**Small molecules in conditioned culture medium of human BT-474 breast cancer cells (vehicle control)**

Human BT-474 breast cancer cells were grown in RPMI-1640 with dialyzed fetal bovine serum and exposed to the DMSO vehicle for 24 hours, and the spent medium was then extracted with methanol. The vehicle-treated dishes served as the baseline for a series testing C75, a compound sold as a fatty acid synthase inhibitor. Polar metabolites were measured by targeted hydrophilic-interaction LC-MS/MS in positive ion mode.

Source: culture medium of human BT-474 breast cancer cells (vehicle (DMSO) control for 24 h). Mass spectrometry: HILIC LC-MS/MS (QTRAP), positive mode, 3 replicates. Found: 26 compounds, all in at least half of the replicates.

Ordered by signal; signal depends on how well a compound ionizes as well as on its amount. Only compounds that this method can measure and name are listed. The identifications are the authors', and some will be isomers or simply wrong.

rank	metabolite
1	Isoleucine
2	Glutamine
3	Methionine
4	Tyrosine
5	Leucine
6	Valine
7	Nicotinamide
8	Serine
9	Pyridoxine
10	Thiamine
11	Tryptophan
12	Threonine
13	Ornithine
14	Lysine
15	Proline
16	Choline
17	Urea
18	Alanine
19	Asparagine
20	Biotin
21	Glycine
22	Folic acid
23	CAR 2:0
24	Citrulline
25	4-Aminobenzoic acid
26	Cyanocobalamin

Most detected compounds are ingredients of RPMI-1640: essential and non-essential amino acids, B vitamins such as nicotinamide, pyridoxine, thiamine, biotin, folic acid and cyanocobalamin, plus choline and 4-aminobenzoic acid. Ion signal depends strongly on the compound, so the order reflects detectability as much as concentration.